Title: Sus scrofa ADSL (Adenylosuccinate lyase) [A0A5G2QYT3]

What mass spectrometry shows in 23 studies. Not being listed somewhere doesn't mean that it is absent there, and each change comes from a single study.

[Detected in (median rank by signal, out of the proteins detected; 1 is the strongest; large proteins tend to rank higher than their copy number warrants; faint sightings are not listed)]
oocytes; no. 460 of 1700 (1 study)
left atrium; no. 1000 of 5200 (1 study)
kidney; no. 800 of 3300 (1 study)
left ventricle; no. 1000 of 5000 (1 study)
right atrium; no. 1000 of 5200 (1 study)
right ventricle; no. 1000 of 5000 (1 study)
skeletal muscle; no. 650 of 1900 (2 studies, 460 to 840)
pancreas; no. 1400 of 6500 (2 studies, 1100 to 1700)
longissimus dorsi muscle; no. 1300 of 5100 (1 study)
heart left ventricle; no. 1100 of 3500 (1 study)
stomach fundus; no. 1000 of 2400 (1 study)
pancreatic ductal organoids; no. 2000 of 8300 (1 study)
liver; no. 1700 of 5600 (1 study)
peripheral blood mononuclear cells; no. 1300 of 2800 (1 study)
IPEC-J2 cells; no. 1200 of 2000 (1 study)
endometrium; no. 1800 of 5100 (1 study)
fermented sausage (Sus scrofa with Lactococcus lactis); no. 1100 of 1900 (1 study)
jejunum; no. 1600 of 3500 (1 study)
lung; no. 2100 of 6100 (1 study)
IPEC-J2 cells (Sus scrofa with Salmonella enterica); no. 1200 of 2100 (1 study)
heart; no. 1600 of 2400 (1 study)
lung upper lobe; no. 1900 of 2900 (1 study)
lung lower lobe; no. 2000 of 3200 (1 study)
granulosa cells; no. 2300 of 4300 (1 study)
cerebral cortex; no. 2500 of 4600 (1 study)
lung; no. 3000 of 4600 (1 study)
anterior pituitary cells; no. 3500 of 6400 (1 study)
caudate nucleus; no. 3400 of 5100 (1 study)

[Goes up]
6 months vs 0 months old, large-body Lijiang pigs — longissimus dorsi muscle of large-body Lijiang pigs — 4.3x (n=3)
6 months vs 0 months old, small-body Lijiang pigs — longissimus dorsi muscle of small-body Lijiang pigs — 3.1x (n=3)

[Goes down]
Duchenne muscular dystrophy model (DMD exon 52 deletion) vs wild type — skeletal muscle (tibialis cranialis) of 3.5-month-old pigs — 2.2x (n=3)